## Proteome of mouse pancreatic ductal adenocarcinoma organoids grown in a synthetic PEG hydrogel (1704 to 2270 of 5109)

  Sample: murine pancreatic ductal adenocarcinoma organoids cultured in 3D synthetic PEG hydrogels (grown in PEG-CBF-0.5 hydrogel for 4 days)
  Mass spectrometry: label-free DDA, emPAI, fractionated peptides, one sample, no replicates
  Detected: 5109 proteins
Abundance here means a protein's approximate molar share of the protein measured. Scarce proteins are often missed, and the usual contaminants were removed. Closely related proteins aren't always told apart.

| Symbol | Accession | Share (ppm) |
| --- | --- | --- |
| Pak1 | O88643 | 23 |
| Blmh | Q8R016 | 23 |
| Tbl2 | Q9R099 | 23 |
| Pcyox1 | Q9CQF9 | 23 |
| Mrpl39 | Q9JKF7 | 23 |
| Sult1c2 | Q9D939 | 23 |
| Adh7 | Q64437 | 23 |
| Nif3l1 | Q9EQ80 | 23 |
| Csnk2a2 | O54833 | 23 |
| Eif3m | Q99JX4 | 23 |
| Ewsr1 | Q61545 | 23 |
| Bdh1 | Q80XN0 | 23 |
| Bccip | Q9CWI3 | 22 |
| Exosc2 | Q8VBV3 | 22 |
| Hsd17b11 | Q9EQ06 | 22 |
| Taf9 | Q8VI33 | 22 |
| Rpia | P47968 | 22 |
| Pih1d1 | Q9CQJ2 | 22 |
| Grwd1 | Q810D6 | 22 |
| Dtymk | P97930 | 22 |
| Rsu1 | Q01730 | 22 |
| Ddx24 | Q9ESV0 | 22 |
| Hells | Q60848 | 22 |
| St3gal6 | Q8VIB3 | 22 |
| Magt1 | Q9CQY5 | 22 |
| Cyb5r1 | Q9DB73 | 22 |
| Pdcl3 | Q8BVF2 | 22 |
| Sptlc2 | P97363 | 22 |
| Ppp6r3 | Q922D4 | 22 |
| Snx27 | Q3UHD6 | 22 |
| Gtf2i | Q9ESZ8 | 22 |
| Ripk3 | Q9QZL0 | 22 |
| Src | P05480 | 22 |
| Ncln | Q8VCM8 | 22 |
| Vmp1 | Q99KU0 | 22 |
| Mtx2 | O88441 | 22 |
| Krr1 | Q8BGA5 | 22 |
| Slx9 | P58468 | 22 |
| Polr1f | Q78WZ7 | 22 |
| Nup43 | P59235 | 22 |
| Stx8 | O88983 | 22 |
| Ntpcr | Q9CQA9 | 22 |
| Uso1 | Q9Z1Z0 | 22 |
| Elp1 | Q7TT37 | 22 |
| Proser2 | Q8C5R2 | 22 |
| Arpc4 | P59999 | 22 |
| Rpa2 | Q62193 | 22 |
| Tcof1 | O08784 | 22 |
| Nup155 | Q99P88 | 22 |
| Igf2r | Q07113 | 22 |
| Cyfip1 | Q7TMB8 | 22 |
| Fdft1 | P53798 | 22 |
| Mtx1 | P47802 | 22 |
| Parva | Q9EPC1 | 22 |
| Ythdf2 | Q91YT7 | 22 |
| Nsdhl | Q9R1J0 | 22 |
| Acbd3 | Q8BMP6 | 22 |
| Yap1 | P46938 | 22 |
| Atl2 | Q6PA06 | 22 |
| Mrps9 | Q9D7N3 | 22 |
| Riox2 | Q8CD15 | 22 |
| Nle1 | Q8VEJ4 | 22 |
| Ap1m1 | P35585 | 22 |
| Rad50 | P70388 | 21 |
| Nomo1 | Q6GQT9 | 21 |
| Ripk1 | Q60855 | 21 |
| Larp7 | Q05CL8 | 21 |
| Nol11 | Q8BJW5 | 21 |
| Kif4 | P33174 | 21 |
| Papss1 | Q60967 | 21 |
| Ckap5 | A2AGT5 | 21 |
| Prom1 | O54990 | 21 |
| Nck2 | O55033 | 21 |
| Metap1 | Q8BP48 | 21 |
| Khdrbs1 | Q60749 | 21 |
| Tram1 | Q91V04 | 21 |
| Suclg1 | Q9WUM5 | 21 |
| Rpap3 | Q9D706 | 21 |
| Ppil2 | Q9D787 | 21 |
| Trmt112 | Q9DCG9 | 21 |
| Srsf9 | Q9D0B0 | 21 |
| Rfk | Q8CFV9 | 21 |
| Atp6v1f | Q9D1K2 | 21 |
| Ndufs8 | Q8K3J1 | 21 |
| Pttg1ip | Q8R143 | 21 |
| Pnkp | Q9JLV6 | 21 |
| S100a14 | Q9D2Q8 | 21 |
| Msln | Q61468 | 21 |
| Far1 | Q922J9 | 21 |
| Mrpl54 | Q9CPW3 | 21 |
| F11r | O88792 | 21 |
| Tradd | Q3U0V2 | 21 |
| Cops7a | Q9CZ04 | 21 |
| Nup35 | Q8R4R6 | 21 |
| Emg1 | O35130 | 21 |
| Naa10 | Q9QY36 | 21 |
| Atp6v1e1 | P50518 | 21 |
| Fkbp2 | P45878 | 21 |
| Bnip1 | Q6QD59 | 21 |
| Ssr4 | Q62186 | 21 |
| Ttc9c | Q810A3 | 21 |
| Fundc2 | Q9D6K8 | 21 |
| Polr1d | P97304 | 21 |
| Mrpl55 | Q9CZ83 | 21 |
| Cxcl5 | P50228 | 21 |
| Nutf2 | P61971 | 21 |
| Znf593 | Q9DB42 | 21 |
| Ndufb7 | Q9CR61 | 21 |
| Jagn1 | Q5XKN4 | 21 |
| Tmco1 | Q921L3 | 21 |
| Xpo5 | Q924C1 | 21 |
| Glg1 | Q61543 | 21 |
| Eefsec | Q9JHW4 | 21 |
| Myo1b | P46735 | 21 |
| Ncbp3 | Q8BZR9 | 21 |
| Efl1 | Q8C0D5 | 21 |
| Hspbap1 | Q8BK58 | 21 |
| Chka | O54804 | 21 |
| Rfc5 | Q9D0F6 | 21 |
| Zpr1 | Q62384 | 21 |
| Znf622 | Q91VY9 | 21 |
| Pold1 | P52431 | 21 |
| Letm1 | Q9Z2I0 | 21 |
| Mcu | Q3UMR5 | 21 |
| Psme2 | P97372 | 21 |
| Lsm14b | Q8CGC4 | 21 |
| Ocln | Q61146 | 21 |
| Casp6 | O08738 | 21 |
| Cherp | Q8CGZ0 | 21 |
| Arrdc1 | Q99KN1 | 21 |
| Brd2 | Q7JJ13 | 21 |
| Ppp1r12a | Q9DBR7 | 21 |
| Setd3 | Q91WC0 | 21 |
| Kif11 | Q6P9P6 | 21 |
| Urod | P70697 | 21 |
| Q91Z58 | Q91Z58 | 21 |
| Wbp11 | Q923D5 | 20 |
| Prpf4 | Q9DAW6 | 20 |
| Cdk5rap3 | Q99LM2 | 20 |
| Klc4 | Q9DBS5 | 20 |
| Cstf3 | Q99LI7 | 20 |
| Nop14 | Q8R3N1 | 20 |
| Ndufb5 | Q9CQH3 | 20 |
| Hras | Q61411 | 20 |
| Psmd8 | Q9CX56 | 20 |
| Rae1 | Q8C570 | 20 |
| Mrpl50 | Q8VDT9 | 20 |
| Sypl1 | O09117 | 20 |
| Ankfy1 | Q810B6 | 20 |
| Timm23 | Q9WTQ8 | 20 |
| Fam162a | Q9D6U8 | 20 |
| Scpep1 | Q920A5 | 20 |
| Ccnb1 | P24860 | 20 |
| Isca2 | Q9DCB8 | 20 |
| Mrpl1 | Q99N96 | 20 |
| Camk1d | Q8BW96 | 20 |
| Max | P28574 | 20 |
| Gtpbp1 | O08582 | 20 |
| Mrpl18 | Q9CQL5 | 20 |
| Strn3 | Q9ERG2 | 20 |
| Commd5 | Q8R395 | 20 |
| Klhdc4 | Q921I2 | 20 |
| Golga7 | Q91W53 | 20 |
| Hpf1 | Q8CFE2 | 20 |
| Acp1 | Q9D358 | 20 |
| Opa3 | Q505D7 | 20 |
| Cdk11b | P24788 | 20 |
| Pnn | O35691 | 20 |
| Wdr75 | Q3U821 | 20 |
| Tnpo3 | Q6P2B1 | 20 |
| Gemin5 | Q8BX17 | 20 |
| Ccdc6 | D3YZP9 | 20 |
| Smarce1 | O54941 | 20 |
| Apmap | Q9D7N9 | 20 |
| Drg2 | Q9QXB9 | 20 |
| Cavin2 | Q63918 | 20 |
| Arfgap1 | Q9EPJ9 | 20 |
| Dap3 | Q9ER88 | 20 |
| Cdc42bpb | Q7TT50 | 20 |
| Nup214 | Q80U93 | 20 |
| Ppp2r5e | Q61151 | 20 |
| Pds5a | Q6A026 | 20 |
| Stt3a | P46978 | 20 |
| Acin1 | Q9JIX8 | 20 |
| Pnpt1 | Q8K1R3 | 20 |
| Ptpn11 | P35235 | 20 |
| Gclm | O09172 | 20 |
| Actr10 | Q9QZB7 | 20 |
| Cpne1 | Q8C166 | 20 |
| Atp6v1h | Q8BVE3 | 20 |
| Strn | O55106 | 20 |
| Plscr1 | Q9JJ00 | 20 |
| Mrrf | Q9D6S7 | 20 |
| Ostf1 | Q62422 | 20 |
| Ociad1 | Q9CRD0 | 20 |
| Tmem106b | Q80X71 | 20 |
| Bcap29 | Q61334 | 20 |
| Sart3 | Q9JLI8 | 20 |
| Esyt2 | Q3TZZ7 | 19 |
| Ubfd1 | Q78JW9 | 19 |
| Aldh6a1 | Q9EQ20 | 19 |
| Skic8 | Q9ERF3 | 19 |
| Grhpr | Q91Z53 | 19 |
| Poglut2 | Q9JHP7 | 19 |
| Srpk1 | O70551 | 19 |
| Ethe1 | Q9DCM0 | 19 |
| Cd14 | P10810 | 19 |
| Rbms1 | Q91W59 | 19 |
| Gtf2f2 | Q8R0A0 | 19 |
| Ngdn | Q9DB96 | 19 |
| Ndrg3 | Q9QYF9 | 19 |
| Atg5 | Q99J83 | 19 |
| Pabpn1 | Q8CCS6 | 19 |
| Q6PIU9 | Q6PIU9 | 19 |
| Cnpy3 | Q9DAU1 | 19 |
| Gprc5a | Q8BHL4 | 19 |
| Cul3 | Q9JLV5 | 19 |
| Slc38a2 | Q8CFE6 | 19 |
| Ipo4 | Q8VI75 | 19 |
| Otud4 | B2RRE7 | 19 |
| Afg3l2 | Q8JZQ2 | 19 |
| Safb2 | Q80YR5 | 19 |
| Paf1 | Q8K2T8 | 19 |
| Nedd4l | Q8CFI0 | 19 |
| Ptgr3 | Q8BGC4 | 19 |
| Gdpd1 | Q9CRY7 | 19 |
| Znf830 | Q8R1N0 | 19 |
| Tsnax | Q9QZE7 | 19 |
| E2f4 | Q8R0K9 | 19 |
| Echdc1 | Q9D9V3 | 19 |
| Ergic3 | Q9CQE7 | 19 |
| Cdk4 | P30285 | 19 |
| Lamb1 | P02469 | 19 |
| Hgh1 | Q8C3I8 | 19 |
| Tfam | P40630 | 19 |
| Rab34 | Q64008 | 19 |
| Cdk7 | Q03147 | 19 |
| Mrps15 | Q9DC71 | 19 |
| Mrpl15 | Q9CPR5 | 19 |
| Hars2 | Q99KK9 | 19 |
| Mrpl2 | Q9D773 | 19 |
| Znf330 | Q922H9 | 19 |
| Ncbp1 | Q3UYV9 | 19 |
| Larp4b | Q6A0A2 | 19 |
| Rabggta | Q9JHK4 | 19 |
| Actr1a | P61164 | 19 |
| Cdk2 | P97377 | 19 |
| Rbm34 | Q8C5L7 | 19 |
| Bag1 | Q60739 | 19 |
| Chordc1 | Q9D1P4 | 19 |
| Prpf38b | Q80SY5 | 19 |
| Map2k3 | O09110 | 19 |
| Ptcd3 | Q14C51 | 19 |
| Abi1 | Q8CBW3 | 19 |
| Ftsj3 | Q9DBE9 | 19 |
| Dlg1 | Q811D0 | 19 |
| Zyx | Q62523 | 19 |
| Nup133 | Q8R0G9 | 19 |
| Cpsf6 | Q6NVF9 | 19 |
| Asah1 | Q9WV54 | 19 |
| H2-D1 | P01899 | 19 |
| Papola | Q61183 | 19 |
| Eif2ak2 | Q03963 | 19 |
| Prune1 | Q8BIW1 | 19 |
| Cnot3 | Q8K0V4 | 19 |
| Gna13 | P27601 | 19 |
| Mrps5 | Q99N87 | 19 |
| Gtf2f1 | Q3THK3 | 19 |
| Stam2 | O88811 | 19 |
| Nup98 | Q6PFD9 | 19 |
| Nfs1 | Q9Z1J3 | 19 |
| Vps4b | P46467 | 19 |
| Ppan | Q91YU8 | 19 |
| Nectin2 | P32507 | 19 |
| Nrdc | Q8BHG1 | 19 |
| Csk | P41241 | 19 |
| Rrp9 | Q91WM3 | 19 |
| Nae1 | Q8VBW6 | 19 |
| Anapc7 | Q9WVM3 | 19 |
| Snap47 | Q8R570 | 19 |
| Alcam | Q61490 | 19 |
| Trmt6 | Q8CE96 | 19 |
| Pak4 | Q8BTW9 | 19 |
| Nhlrc2 | Q8BZW8 | 19 |
| Mccc2 | Q3ULD5 | 19 |
| Add1 | Q9QYC0 | 19 |
| Bcam | Q9R069 | 18 |
| Gatad2b | Q8VHR5 | 18 |
| Mre11 | Q61216 | 18 |
| Acsl3 | Q9CZW4 | 18 |
| Smchd1 | Q6P5D8 | 18 |
| Zfr | O88532 | 18 |
| Mta1 | Q8K4B0 | 18 |
| Wnk1 | P83741 | 18 |
| Son | Q9QX47 | 18 |
| Rock1 | P70335 | 18 |
| Znf207 | Q9JMD0 | 18 |
| Exosc3 | Q7TQK4 | 18 |
| Gmpr2 | Q99L27 | 18 |
| Cenpv | Q9CXS4 | 18 |
| Med19 | Q8C1S0 | 18 |
| Psmg1 | Q9JK23 | 18 |
| Arl2bp | Q9D385 | 18 |
| Ak6 | Q8VCP8 | 18 |
| Zbtb8os | Q505B7 | 18 |
| Tmem205 | Q91XE8 | 18 |
| Gstm3 | P19639 | 18 |
| Rab4b | Q91ZR1 | 18 |
| Pbdc1 | Q9D0B6 | 18 |
| Utp15 | Q8C7V3 | 18 |
| Hexim1 | Q8R409 | 18 |
| Gipc2 | Q9Z2H7 | 18 |
| Stard10 | Q9JMD3 | 18 |
| Cfdp1 | O88271 | 18 |
| Xrcc6 | P23475 | 18 |
| P4ha2 | Q60716 | 18 |
| Washc3 | Q9CR27 | 18 |
| Flot2 | Q60634 | 18 |
| Rpp38 | Q80UU2 | 18 |
| Gca | Q8VC88 | 18 |
| Pop4 | Q9CR08 | 18 |
| Nol7 | Q9D7Z3 | 18 |
| Npm3 | Q9CPP0 | 18 |
| Uqcc2 | Q9CQY6 | 18 |
| Vnn1 | Q9Z0K8 | 18 |
| Seh1l | Q8R2U0 | 18 |
| Igbp1 | Q61249 | 18 |
| Creb1 | Q01147 | 18 |
| Ctsh | P49935 | 18 |
| Otud6b | Q8K2H2 | 18 |
| Iah1 | Q9DB29 | 18 |
| Rab24 | P35290 | 18 |
| Mrps34 | Q9JIK9 | 18 |
| Prrc1 | Q3UPH1 | 18 |
| Mrfap1 | Q9CQL7 | 18 |
| Atxn7l3b | Q3UD01 | 18 |
| Eny2 | Q9JIX0 | 18 |
| Nit1 | Q8VDK1 | 18 |
| Pus1 | Q9WU56 | 18 |
| Opa1 | P58281 | 18 |
| Lnpk | Q7TQ95 | 18 |
| Fech | P22315 | 18 |
| Mfge8 | P21956 | 18 |
| Pdhx | Q8BKZ9 | 18 |
| Gtf2e2 | Q9D902 | 18 |
| Rbm47 | Q91WT8 | 18 |
| Dcun1d5 | Q9CXV9 | 18 |
| Cbr4 | Q91VT4 | 18 |
| Vma22 | Q8VE99 | 18 |
| Gmppa | Q922H4 | 18 |
| Sh3glb2 | Q8R3V5 | 18 |
| Sftpd | P50404 | 18 |
| Aurka | P97477 | 18 |
| Polb | Q8K409 | 18 |
| Nsun4 | Q9CZ57 | 18 |
| Dhcr24 | Q8VCH6 | 18 |
| Cnot9 | Q9JKY0 | 18 |
| Agrn | A2ASQ1 | 18 |
| Ostc | Q78XF5 | 18 |
| Psmg3 | Q9CZH3 | 18 |
| Rps26 | P62855 | 18 |
| Gmfb | Q9CQI3 | 18 |
| Bcl7c | O08664 | 18 |
| Sigmar1 | O55242 | 18 |
| Desi1 | Q9CQT7 | 18 |
| Me2 | Q99KE1 | 18 |
| Trmt2a | Q8BNV1 | 18 |
| Taf10 | Q8K0H5 | 18 |
| Mcrip1 | Q3UGS4 | 18 |
| Txnl4a | P83877 | 18 |
| Rhof | Q8BYP3 | 18 |
| Bri3bp | Q8BXV2 | 18 |
| Fam83h | Q148V8 | 18 |
| Sc5d | O88822 | 18 |
| Ap3s1 | Q9DCR2 | 18 |
| Gemin2 | Q9CQQ4 | 18 |
| Mrpl17 | Q9D8P4 | 18 |
| Commd7 | Q8BG94 | 18 |
| Chmp2a | Q9DB34 | 18 |
| Ptpmt1 | Q66GT5 | 18 |
| Nxt1 | Q9QZV9 | 18 |
| Ppm1b | P36993 | 18 |
| Arl6ip5 | Q8R5J9 | 18 |
| Nhp2 | Q9CRB2 | 18 |
| Gmfg | Q9ERL7 | 18 |
| Mt1 | P02802 | 18 |
| Mov10 | P23249 | 18 |
| Med30 | Q9CQI9 | 18 |
| Mafg | O54790 | 18 |
| Arglu1 | Q3UL36 | 18 |
| Tial1 | P70318 | 18 |
| Gsk3a | Q2NL51 | 18 |
| Rad23a | P54726 | 18 |
| Ppif | Q99KR7 | 18 |
| Tma16 | Q9CR02 | 18 |
| Muc1 | Q02496 | 18 |
| Eif3k | Q9DBZ5 | 18 |
| Lamp1 | P11438 | 18 |
| Abhd14b | Q8VCR7 | 18 |
| Armc1 | Q9D7A8 | 18 |
| Arpc5l | Q9D898 | 18 |
| Trir | Q9D735 | 18 |
| Eri1 | Q7TMF2 | 18 |
| Commd9 | Q8K2Q0 | 18 |
| Nme3 | Q9WV85 | 18 |
| Polr2j | O08740 | 18 |
| Supt4h1a | P63271 | 18 |
| Timm9 | Q9WV98 | 18 |
| Rhpn2 | Q8BWR8 | 18 |
| Selenof | Q9ERR7 | 18 |
| Ssr1 | Q9CY50 | 18 |
| Mrpl23 | O35972 | 18 |
| Fhl3 | Q9R059 | 18 |
| Qki | Q9QYS9 | 18 |
| Atad1 | Q9D5T0 | 18 |
| Aqp1 | Q02013 | 18 |
| Ndufb4 | Q9CQC7 | 18 |
| Cul4b | A2A432 | 18 |
| Srrm2 | Q8BTI8 | 18 |
| Ap1g1 | P22892 | 18 |
| Mrps2 | Q924T2 | 18 |
| Pigs | Q6PD26 | 18 |
| Pdlim7 | Q3TJD7 | 18 |
| Ddx56 | Q9D0R4 | 18 |
| Pcyt1a | P49586 | 18 |
| Gak | Q99KY4 | 17 |
| Nckap1 | P28660 | 17 |
| Rnf40 | Q3U319 | 17 |
| Xpo7 | Q9EPK7 | 17 |
| Wdhd1 | P59328 | 17 |
| Naa25 | Q8BWZ3 | 17 |
| Golga2 | Q921M4 | 17 |
| Galnt7 | Q80VA0 | 17 |
| Lamc1 | P02468 | 17 |
| Myo6 | Q64331 | 17 |
| Utp4 | Q8R2N2 | 17 |
| Tmem214 | Q8BM55 | 17 |
| Kif22 | Q3V300 | 17 |
| Cobll1 | Q3UMF0 | 17 |
| Ccnt1 | Q9QWV9 | 17 |
| Pc | Q05920 | 17 |
| Trim16 | Q99PP9 | 17 |
| Eml2 | Q7TNG5 | 17 |
| Coro2a | Q8C0P5 | 17 |
| Edc4 | Q3UJB9 | 17 |
| Prrc2c | Q3TLH4 | 17 |
| Dnajc11 | Q5U458 | 17 |
| Apobec3 | Q99J72 | 17 |
| Ccar1 | Q8CH18 | 17 |
| Prmt3 | Q922H1 | 17 |
| Oxsr1 | Q6P9R2 | 17 |
| Tm9sf4 | Q8BH24 | 17 |
| Uba3 | Q8C878 | 17 |
| Ndufaf7 | Q9CWG8 | 17 |
| Nvl | Q9DBY8 | 17 |
| Eps15l1 | Q60902 | 17 |
| Kif20a | P97329 | 17 |
| Wdr74 | Q8VCG3 | 17 |
| Ppp2r2d | Q925E7 | 17 |
| Ampd2 | Q9DBT5 | 17 |
| Mark2 | Q05512 | 17 |
| Sin3a | Q60520 | 17 |
| Larp1 | Q6ZQ58 | 17 |
| Luzp1 | Q8R4U7 | 17 |
| Cryzl1 | Q921W4 | 17 |
| Mri1 | Q9CQT1 | 17 |
| Celf2 | Q9Z0H4 | 17 |
| Itga6 | Q61739 | 17 |
| Kpna4 | O35343 | 17 |
| Misp | Q9D279 | 17 |
| Stam | P70297 | 17 |
| Tmem43 | Q9DBS1 | 17 |
| Mrps35 | Q8BJZ4 | 17 |
| Lpcat3 | Q91V01 | 17 |
| Amacr | O09174 | 17 |
| Cdk6 | Q64261 | 17 |
| Utp14a | Q640M1 | 17 |
| Tubg1 | P83887 | 17 |
| Trmt1 | Q3TX08 | 17 |
| Trim25 | Q61510 | 17 |
| Palm3 | A2TJV2 | 17 |
| Ccdc93 | Q7TQK5 | 17 |
| Ptpn23 | Q6PB44 | 17 |
| Yy1 | Q00899 | 16 |
| Dcaf7 | P61963 | 16 |
| Nup88 | Q8CEC0 | 16 |
| Naa30 | Q8CES0 | 16 |
| Igfbp7 | Q61581 | 16 |
| Sqstm1 | Q64337 | 16 |
| Ccar2 | Q8VDP4 | 16 |
| Gnl1 | P36916 | 16 |
| Ccdc50 | Q810U5 | 16 |
| Nelfe | P19426 | 16 |
| Rnf2 | Q9CQJ4 | 16 |
| Dohh | Q99LN9 | 16 |
| Cdc123 | Q8CII2 | 16 |
| Flii | Q9JJ28 | 16 |
| Tax1bp1 | Q3UKC1 | 16 |
| Ddx52 | Q8K301 | 16 |
| Mrpl37 | Q921S7 | 16 |
| Msto1 | Q2YDW2 | 16 |
| Arfgap3 | Q9D8S3 | 16 |
| Tsr1 | Q5SWD9 | 16 |
| U2surp | Q6NV83 | 16 |
| Plcb3 | P51432 | 16 |
| Imp4 | Q8VHZ7 | 16 |
| Gstz1 | Q9WVL0 | 16 |
| Ikbkb | O88351 | 16 |
| Nup58 | Q8R332 | 16 |
| Dcakd | Q8BHC4 | 16 |
| Med4 | Q9CQA5 | 16 |
| Dffa | O54786 | 16 |
| Ccs | Q9WU84 | 16 |
| Ccdc127 | Q3TC33 | 16 |
| Tk1 | P04184 | 16 |
| Sephs1 | Q8BH69 | 16 |
| Htatip2 | Q9Z2G9 | 16 |
| Cebpb | P28033 | 16 |
| Chchd6 | Q91VN4 | 16 |
| Hsd17b7 | O88736 | 16 |
| Bcar1 | Q61140 | 16 |
| Ranbp2 | Q9ERU9 | 16 |
| Gapvd1 | Q6PAR5 | 16 |
| Ptgs1 | P22437 | 16 |
| Grb7 | Q03160 | 16 |
| Ncapd2 | Q8K2Z4 | 16 |
| Gopc | Q8BH60 | 16 |
| Abcf3 | Q8K268 | 16 |
| Lypla1 | P97823 | 16 |
| Dtd2 | Q8BHA3 | 16 |
| Blvrb | Q923D2 | 16 |
| Chmp3 | Q9CQ10 | 16 |
| Cstf2 | Q8BIQ5 | 16 |
| Numb | Q9QZS3 | 16 |
| Bclaf1 | Q8K019 | 16 |
| Epn3 | Q91W69 | 16 |
| Arhgef1 | Q61210 | 16 |
| Ptp4a1 | Q63739 | 16 |
| Bcl2l1 | Q64373 | 16 |
| Vps72 | Q62481 | 16 |
| Degs1 | O09005 | 16 |
| Stxbp6 | Q8R3T5 | 16 |
| Elp5 | Q99L85 | 16 |
| Clybl | Q8R4N0 | 16 |
| Rab9a | Q9R0M6 | 16 |
| Spryd7 | Q3TFQ1 | 16 |
| Etfdh | Q921G7 | 16 |
| Scrib | Q80U72 | 16 |
| Dcun1d1 | Q9QZ73 | 16 |
| Eef1akmt1 | Q9CY45 | 16 |
| Commd3 | Q63829 | 16 |
| Ncoa5 | Q91W39 | 16 |
| Nubp1 | Q9R060 | 16 |
| Ndc1 | Q8VCB1 | 16 |
| Ndufs2 | Q91WD5 | 16 |
| Brd4 | Q9ESU6 | 16 |
| Gpd1l | Q3ULJ0 | 16 |
| Prrc2a | Q7TSC1 | 16 |
| Myo18a | Q9JMH9 | 16 |
| Psip1 | Q99JF8 | 16 |
| Stau1 | Q9Z108 | 16 |
| Igf2bp1 | O88477 | 16 |
| Nemf | Q8CCP0 | 16 |
| Smarcb1 | Q9Z0H3 | 16 |
| Ctdspl2 | Q8BG15 | 16 |
| Cwc25 | Q9DBF7 | 16 |
| Ap3m1 | Q9JKC8 | 16 |